Title: ABCC5 – ATP-binding cassette sub-family C member 5 in Homo sapiens [O15440]

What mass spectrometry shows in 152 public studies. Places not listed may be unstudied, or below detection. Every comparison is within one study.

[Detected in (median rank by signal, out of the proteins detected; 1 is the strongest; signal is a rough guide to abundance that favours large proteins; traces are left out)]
K029A cells — #620 of 6600 (1 study)
blood — #1300 of 3400 (1 study)
KYSE-270 cells — #2200 of 8300 (1 study)
HFFF2 cells (Homo sapiens with Human betaherpesvirus 5) — #2100 of 6800 (1 study)
451Lu cells — #1600 of 4000 (1 study)
BT-20 cells — #2300 of 8100 (1 study)
COR-L24 cells — #2600 of 8500 (1 study)
LS174T cells — #2200 of 6000 (1 study)
iPSC-derived retinal pigment epithelium — #2500 of 7600 (1 study)
SK-MEL-28 cells — #3200 of 11000 (1 study)
N/TERT-1 keratinocytes — #2700 of 6900 (1 study)
HaCaT cells (Homo sapiens with Human alphaherpesvirus 1) — #2700 of 6600 (1 study)
SCaBER cells — #2500 of 5400 (1 study)
WM239A cells — #2800 of 7200 (1 study)
iPSC-derived cardiac cells — #3000 of 6800 (1 study)
HaCaT cells — #3300 of 8400 (3 studies, 2800 to 4300)
MNT-1 cells — #2800 of 5800 (2 studies, 2200 to 3400)
HFFF-TERT fibroblasts (Homo sapiens with Human betaherpesvirus 5) — #3300 of 7800 (1 study)
MEL202 R625G-DEG cells — #3400 of 7900 (1 study)
MCF7 cells — #3100 of 6400 (10 studies, middle half 2400 to 3600)
MIA PaCa-2 cells — #3700 of 8600 (1 study)
blastocyst — #3100 of 5800 (1 study)
MFM223 and MDA-MB-231 cells — #3400 of 6900 (1 study)
HMC3 cells — #3800 of 8200 (1 study)
Caco-2 cells — #3600 of 6800 (3 studies, 1100 to 4700)
cultured cancer cells — #4000 of 8300 (1 study)
OCI-Ly1 cells — #3900 of 7900 (1 study)
DLD-1 cells — #4100 of 8100 (2 studies, 2500 to 5700)
PC-3 cells — #3500 of 5900 (2 studies, 1800 to 5200)
Huh7 cells (Homo sapiens with SARS coronavirus) — #3700 of 6500 (1 study)
U2OS cells — #4300 of 8700 (3 studies, 3900 to 5000)
A375 cells — #3500 of 5700 (2 studies, 3400 to 3600)
D283 Med cells — #4600 of 9600 (1 study)
A549 cells (Homo sapiens with Influenza A virus) — #4400 of 8600 (1 study)
SH-SY5Y cells — #4600 of 9500 (2 studies, 4500 to 4800)
Hs 578T cells — #3700 of 5800 (1 study)
CaOV3 cells — #3500 of 5000 (1 study)
HEK293 cells — #4400 of 8100 (6 studies, 3300 to 6400)
A549 cells — #4300 of 7900 (4 studies, 1600 to 5500)
embryoid bodies — #4200 of 7200 (1 study)
HAP1 cells — #4200 of 7100 (4 studies, 3200 to 5300)
craniopharyngioma — #3600 of 5300 (1 study)
PSN1 cells — #4800 of 8900 (1 study)
Huh7 cells — #4400 of 7500 (6 studies, 2400 to 5100)
K562 cells — #4600 of 8200 (2 studies, 3800 to 5400)
induced pluripotent stem cells — #4500 of 8000 (5 studies, 3400 to 6300)
Huh7 cells (Homo sapiens with MERS coronavirus) — #4200 of 6900 (1 study)
germinal vesicle oocytes — #4000 of 6000 (1 study)
LPS141 cells — #4200 of 6600 (1 study)
SK-N-BE(2) cells — #4600 of 7600 (1 study)
MCF10A cells — #4900 of 8400 (2 studies, 4600 to 5100)
SW1463 cells — #4900 of 8600 (1 study)
iPSC-derived macrophages — #5100 of 9100 (1 study)
prefrontal cortex — #5000 of 8500 (1 study)
Panc-1 cells — #4500 of 7000 (2 studies, 3000 to 6000)
A673 cells — #4300 of 6300 (1 study)
Calu-3 cells — #4600 of 7400 (1 study)
fibroblasts (Homo sapiens with human cytomegalovirus) — #4400 of 6600 (1 study)
HFFF2 cells — #4500 of 6700 (1 study)
Caco-2 cells (Homo sapiens with Severe acute respiratory syndrome coronavirus 2) — #4700 of 7400 (1 study)
MDA-MB-231 cells — #4800 of 7700 (3 studies, 4300 to 5300)
BE(2)-C cells — #4800 of 7400 (1 study)
OVCAR-8 cells — #4600 of 6600 (1 study)
Calu-3 cells (Homo sapiens with Severe acute respiratory syndrome coronavirus 2) — #4800 of 7400 (1 study)
embryonic stem cells — #5400 of 9200 (2 studies, 4700 to 6100)
HEK293T cells — #4900 of 7600 (6 studies, 3000 to 5500)
22Rv1 cells — #4800 of 7300 (1 study)
HepG2 cells — #5100 of 8200 (3 studies, 4600 to 5300)
Huh7 cells (Homo sapiens with Severe acute respiratory syndrome coronavirus 2) — #4900 of 7600 (1 study)
LM2 cells — #4900 of 7400 (1 study)
MCF7 and T47D cells — #4900 of 7400 (1 study)
1321N1 cells — #6000 of 11000 (1 study)
foreskin fibroblasts — #5500 of 8800 (1 study)
iPSC-derived cardiomyocytes — #6100 of 11000 (1 study)
BT-549 cells — #5100 of 7500 (1 study)
HT-1080 cells — #5500 of 8500 (2 studies, 5400 to 5600)
LS180 cells — #6300 of 11000 (1 study)
SK-MEL-2 cells — #5500 of 8000 (1 study)
MDA-MB-468 cells — #7200 of 11000 (1 study)
HCT116 cells — #7400 of 11000 (1 study)

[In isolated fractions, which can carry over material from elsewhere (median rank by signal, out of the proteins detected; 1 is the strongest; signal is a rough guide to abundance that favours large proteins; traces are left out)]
HaCaT cells, cell surface — #75 of 1100 (1 study)
HF-TERT fibroblasts, cell surface (Homo sapiens with human cytomegalovirus) — #160 of 1700 (1 study)
retinal pigment epithelium, mitochondria-enriched fraction — #360 of 4100 (1 study)
T128 cells, cell surface — #360 of 2800 (1 study)
HFFF-TERT fibroblasts, cell surface — #310 of 1900 (2 studies, 280 to 330)
MIA PaCa-2 cells, cell surface — #280 of 1300 (1 study)
OVCAR-8 cells, cell surface — #310 of 1300 (1 study)
HEK293T cells, extracellular vesicles — #510 of 2500 (1 study)
SK-BR-3 cells, membranes — #640 of 2500 (1 study)
SK-N-BE(2)-C cells, plasma membrane — #1000 of 4900 (1 study)
HEK293T cells, REEP5-positive ER membrane vesicles — #1000 of 3700 (1 study)
HEK293T cells, microsomes — #1600 of 6400 (1 study)

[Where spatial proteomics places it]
plasma membrane — U2OS cells, HCC827 cells, NCI-H322 cells

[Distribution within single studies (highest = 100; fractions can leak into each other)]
upper aerodigestive tract cancer cell lines 100, bone cancer cell lines 73, liver cancer cell lines 72, esophagus cancer cell lines 72, down to haematopoietic and lymphoid cancer cell lines 40
SK-BR-3 cells 100, LCC2 cells 95, HCC1937 cells 84, HCC70 cells 73, down to HCC1187 cells 43
HCC1419 cells 100, BT-20 cells 49, MCF7 cells 44, HCC38 cells 44, down to SUM149PT cells 32
SUM185PE cells 100, HCC1937 cells 40, MDA-MB-453 cells 34, BT-549 cells 27, down to MDA-MB-231 cells 16
induced pluripotent stem cells 100, embryoid bodies 68, foreskin fibroblasts 37
KYSE-270 cells 100, COR-L24 cells 77, TT cells 9, SU.86.86 cells 3
SK-BR-3 cells membranes 100
MCF7 cells 100, LPS141 cells 34, SK-MEL-2 cells 32, A431 cells 30, down to NCI-H2030 cells 12
fractions of HEK293T cells: REEP5-positive ER membrane vesicles 100, microsomes 91, whole 22
fractions of HEK293T cells: microsomes 100, SEC61b-positive ER membrane vesicles 68, whole 39

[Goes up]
cultured human cells; STM METTL3 inhibitor vs DMSO: 1.4x (n=4)
human HEK293 wild-type cells; hypoxia (1% O2, 1 week) vs normoxia (21% O2): 1.6x (n=3)
lysosomes purified from human HEK293T cells; LYSET knockout vs wild type: 2.8x (n=3)
human HMC3 microglial cells; Torin2 (24 h) vs DMSO: 1.6x (n=3)
human HT-1080 fibrosarcoma cells; RSL3 vs vehicle (DMSO): 1.3x (n=3)
NP-40-soluble fraction of human IMR90 lung fibroblasts; replicative senescent vs proliferative, both ATP-supplemented: 2x (n=4)
induced hepatocytes differentiated from human iPSCs in culture vs human induced pluripotent stem cells; induced hepatocytes vs iPSCs, both control: 2.4x (n=5)
lysosomes isolated by Lyso-IP from human K562 CRISPRi cells (total lysosomal extract); MYLIP knockdown vs non-targeting control: 1.5x (n=3)
lysosomes isolated by Lyso-IP from human K562 CRISPRi cells (total lysosomal extract); ATP6V1E1 knockdown vs non-targeting control: 2x (n=3)
membrane proteins from human lung adenocarcinoma cell lines; CL1-5 cell line vs CL1-0 cell line: 1.8x (n=3)
early-stage non-small cell lung cancer tumours; squamous cell carcinoma vs adenocarcinoma: 2.4x (n=32)
human MCF7 breast cancer cells; long-term estrogen-deprived (LTED) vs parental, both serum-starved and unstimulated: 3.4x (n=3)
human MCF7 breast cancer cells; tamoxifen-resistant (TAMR) vs parental, both serum-starved and unstimulated: 3.9x (n=3)
human MCF7 breast cancer cells; long-term estrogen-deprived (LTED) cells in their own estrogen-free medium vs parental cells in normal medium: 3.8x (n=3)
human MCF7 breast cancer cells; tamoxifen-resistant (TAMR) cells with 4-hydroxytamoxifen vs parental cells in normal medium: 2.2x (n=3)
human MCF7 breast cancer cells; long-term estrogen deprivation vs parental regular medium: 4.4x (n=3)
human MDA-MB-231 breast cancer cells; palbociclib (7 days) vs DMSO, in serum-containing medium: 1.8x (n=2)
human MDA-MB-231 breast cancer cells; palbociclib (7 days) vs DMSO, serum-free medium for the last 24 h: 1.4x (n=3)
human OCI-Ly7 diffuse large B cell lymphoma cells; EZH2 inhibitor vs DMSO: 1.7x (n=4)
human PaTu-8902 pancreatic cancer cells; 500 nM brequinar (24 h) vs DMSO: 1.4x (n=3)
human PaTu-8902 pancreatic cancer cells; 5 uM brequinar (24 h) vs DMSO: 1.4x (n=3)
human PaTu-8902 pancreatic cancer cells; 500 nM brequinar (7 days) vs DMSO: 2.5x (n=3)
human PaTu-8902 pancreatic cancer cells; 5 uM brequinar (7 days) vs DMSO: 2.8x (n=3)
human SEM B-cell acute lymphoblastic leukemia cells carrying an auxin-inducible degron on CTCF; CTCF degradation by IAA (24 h) vs untreated: 1.5x (n=3)
human SEM B-cell acute lymphoblastic leukemia cells carrying an auxin-inducible degron on CTCF; CTCF degradation by IAA (48 h) vs untreated: 1.8x (n=3)
human SW1222 colorectal cancer cells; acidic pH 6.4 vs pH 7.4, both in hypoxia: 1.6x (n=3)
human VL-17A cells (HepG2 derivative overexpressing alcohol dehydrogenase and CYP2E1); 100 mM ethanol for 48 h vs untreated: 1.5x (n=5)

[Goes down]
human A549 cells; influenza A virus infection (18 h) vs mock: 1.7x (n=3)
human stem cell-derived lung alveolar type II epithelial cells; nsp15 H235A EndoU mutant vs wild-type SARS-CoV-2 (72 h): 1.8x (n=3)
human stem cell-derived lung alveolar type II epithelial cells; nsp15 K290A EndoU mutant vs wild-type SARS-CoV-2 (72 h): 1.8x (n=3)
cultured human cells (FamC set); Torin vs DMSO: 1.3x (n=4)
embryoid bodies differentiated from human hi12 iPSCs vs human hi12 induced pluripotent stem cells; embryoid bodies vs iPSCs: 1.5x (n=3)
extracellular vesicles from human HEK-293T cells; TSPAN2 overexpression vs CD63 overexpression: quantified only in CD63 (n=3)
human HEK293T cells; abasic-modified miR-34a vs negative control siRNA: 1.3x (n=5)
H9 human embryonic stem cells differentiating into induced neurons by NGN2 induction; day 4 vs day 0 of neuronal differentiation: 2.5x (n=2)
H9 human embryonic stem cells differentiating into induced neurons by NGN2 induction; day 6 vs day 0 of neuronal differentiation: 2.4x (n=2)
H9 human embryonic stem cells differentiating into induced neurons by NGN2 induction; day 8 vs day 0 of neuronal differentiation: 2.9x (n=2)
H9 human embryonic stem cells differentiating into induced neurons by NGN2 induction; day 10 vs day 0 of neuronal differentiation: 2.6x (n=2)
H9 human embryonic stem cells differentiating into induced neurons by NGN2 induction; day 12 vs day 0 of neuronal differentiation: 2.9x (n=2)
human iPSC-derived endothelial cells vs human induced pluripotent stem cells; iPSC-derived endothelial cells (day 21) vs undifferentiated iPSCs: 2.9x (n=3)
human induced pluripotent stem cells differentiated into keratinocytes in culture; day 17 of differentiation vs day 0: 1.7x (n=5)
human KOLF2.1J iPSCs differentiated into neurons in culture; day 10 of neuronal differentiation vs undifferentiated iPSCs: 2.4x (n=5)
human KOLF2.1J iPSCs differentiated into neurons in culture; day 14 of neuronal differentiation vs undifferentiated iPSCs: 1.6x (n=5)
human KOLF2.1J iPSCs differentiated into neurons in culture; day 28 of neuronal differentiation vs undifferentiated iPSCs: 1.6x (n=5)
human K029A melanoma cells; chronic BRAF-inhibitor resistant vs parental, both DMSO-treated: 4.3x (n=3)
human NB1 neuroblastoma cells; ALKAL2 with lorlatinib vs ALKAL2 alone, 24 h: 1.3x (n=2)
human OMM2.5 uveal melanoma cells expressing Cas9 with a doxycycline-inducible CDS2 sgRNA; doxycycline-induced CDS2 knockout vs DMSO vehicle: 2.2x (n=3)
human induced pluripotent stem cell-derived retinal pigment epithelium monolayers; 48 h after enzymatic dissociation vs undissociated monolayer: 1.5x (n=3)
human SW620 colorectal adenocarcinoma cells vs human SW480 colorectal adenocarcinoma cells; SW620 vs SW480 cells: 1.4x (n=3)

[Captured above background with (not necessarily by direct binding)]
PhastID proximity-labeling streptavidin pull-downs from human A549 cells; wild-type KRAS PhastID pull-down vs no-bait control: 43x (n=3)
PhastID proximity-labeling streptavidin pull-downs from human A549 cells; KRAS G12C PhastID pull-down vs no-bait control: 43x (n=3)
PhastID proximity-labeling streptavidin pull-downs from human A549 cells; KRAS G12D PhastID pull-down vs no-bait control: 27x (n=3)
PhastID proximity-labeling streptavidin pull-downs from human A549 cells; KRAS G12V PhastID pull-down vs no-bait control: 9.6x (n=3)
streptavidin pull-downs of biotinylated proteins from CD9-knockout human A549 lung epithelial cells; CD9-TurboID vs cytosolic TurboID, 30 min biotin: quantified only in CD9 uninfected 30 min (n=3)
streptavidin pull-downs of biotinylated proteins from CD9-knockout human A549 lung epithelial cells; CD9-TurboID vs cytosolic TurboID, 60 min biotin: quantified only in CD9 uninfected 60 min (n=3)
streptavidin pull-downs of biotinylated proteins from CD9-knockout human A549 lung epithelial cells; CD9-TurboID vs cytosolic TurboID, 240 min biotin: quantified only in CD9 uninfected 240 min (n=3)
streptavidin pull-downs from sucrose-gradient fractions of human cells expressing MyrPalm-BirA*; biotin vs no biotin in MyrPalm-BirA* cells: quantified only in MyrPalm plus biotin (n=3)
streptavidin pull-downs from sucrose-gradient fractions of human cells expressing MyrPalm-BirA* vs streptavidin pull-downs from sucrose-gradient fractions of human cells expressing BirA*; MyrPalm-BirA* with biotin vs non-targeted BirA*: quantified only in MyrPalm plus biotin (n=2)
BirA*-FLAG bait BioID streptavidin pull-downs from human Flp-In T-REx 293 cells; Kir2.1 wild-type BioID vs transmembrane control BioID: quantified only in Kir2.1 WT (n=3)
BirA*-FLAG bait BioID streptavidin pull-downs from human Flp-In T-REx 293 cells; Kir2.1 Δ314-315 mutant BioID vs transmembrane control BioID: quantified only in Kir2.1 mutant (n=3)
streptavidin pull-downs of miniTurbo proximity labelling in human Flp-In T-REx 293 cells; LYN-miniTurbo pull-down vs GFP-miniTurbo, both DMSO: 11x (n=3)
cell surface of human 293T cells; biotinylated glycoproteins vs non-biotinylated background, parental cells: 51x (n=4)
cell surface of human 293T cells; biotinylated glycoproteins vs non-biotinylated background, TECPR2 mutant cells: 170x (n=4)
streptavidin pull-downs from human HEK293T cells; miniTurbo-CSNK1G1 (30 min biotin) vs miniTurbo-V5 alone (60 min biotin): quantified only in CK1γ1 bait (n=3)
streptavidin pull-downs of APEX2-biotinylated proteins from human HEK293T cells; late endosome/lysosome APEX2 (LAMTOR1) vs cytosolic APEX2 (NES): 2.2x (n=3)
anti-FLAG pull-downs from human HEK293T cells co-expressing PLD3 and FICD; PLD3-FLAG pull-down vs untagged PLD3 control: quantified only in PLD3-FLAG bait (n=3)

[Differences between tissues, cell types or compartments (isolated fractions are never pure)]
Homo sapiens CD4+ T cells; membrane/organelle fraction vs cytosol, resting cells: 3.5x higher (n=3)
Homo sapiens; fibroblasts vs iPSCs: 2.6x lower (n=3)
Homo sapiens; foreskin fibroblasts vs HS980 embryonic stem cells: 1.3x lower (n=3)
human HEK293T cells expressing cleavable epitope-tagged REEP5; microsomes vs cell lysate: 3.4x higher (n=3)
human HEK293T cells expressing cleavable epitope-tagged SEC61b; microsomes vs cell lysate: 2.4x higher (n=3)

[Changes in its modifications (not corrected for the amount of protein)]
K383 ubiquitylation (GlyGly on lysine) (O15440): left atrial appendage tissue of patients undergoing cardiac valve surgery; atrial fibrillation vs sinus rhythm: 1.8x higher (n=3)
S19 phosphorylation (O15440): human ML-1 cells; 10% serum (10 min) vs untreated: 31x lower (n=4)
S505 phosphorylation (O15440): human MCF7 breast cancer cells; tamoxifen-resistant (TAMR) vs parental, both serum-starved and unstimulated: 6.5x higher (n=3)
S505 phosphorylation (O15440): human MCF7 breast cancer cells; long-term estrogen-deprived (LTED) cells in their own estrogen-free medium vs parental cells in normal medium: 7.2x higher (n=3)
S509 phosphorylation (O15440): human MCF7 breast cancer cells; tamoxifen-resistant (TAMR) vs parental, both serum-starved and unstimulated: 5.3x higher (n=3)
S509 phosphorylation (O15440): human SW-480 colorectal adenocarcinoma cells; LB-100 (4 µM, 12 h) vs untreated: 1.8x lower (n=4)
S60 phosphorylation (O15440): human MCF7 breast cancer cells; tamoxifen-resistant (TAMR) vs parental, both serum-starved and unstimulated: 8.1x higher (n=3)
S67 phosphorylation (O15440): human cardiac myocytes (HCM) in culture; 10% serum (10 min) vs untreated: 3.6x lower (n=4)
S67 phosphorylation (O15440): human DLD-1 cells; 10% serum (10 min) vs untreated: 2.8x lower (n=4)
T41 phosphorylation (O15440): human ML-1 cells; 10% serum (10 min) vs untreated: 4.3x lower (n=4)
T513 phosphorylation (O15440): human HaCaT cells; 10% serum (10 min) vs untreated: 1.7x lower (n=4)